== Francisella tularensis Nucleoside diphosphate kinase (ndk) ==

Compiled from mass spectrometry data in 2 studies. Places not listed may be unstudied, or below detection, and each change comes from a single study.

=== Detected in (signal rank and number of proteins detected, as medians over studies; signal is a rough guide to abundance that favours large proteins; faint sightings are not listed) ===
cultured cells | no. 180 of 1300 (1 study)

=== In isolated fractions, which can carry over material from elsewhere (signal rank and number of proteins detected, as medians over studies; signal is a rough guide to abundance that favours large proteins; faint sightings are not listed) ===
cultured cells, membranes | no. 290 of 1100 (1 study)

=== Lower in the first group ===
membrane-enriched fraction of Francisella tularensis subsp. novicida U112 cultures; lpxD1 null mutant vs wild type, both at 18 °C: 2.1-fold (n=3)
membrane-enriched fraction of Francisella tularensis subsp. novicida U112 cultures; lpxD1 null mutant vs wild type, both at 25 °C: 1.7-fold (n=3)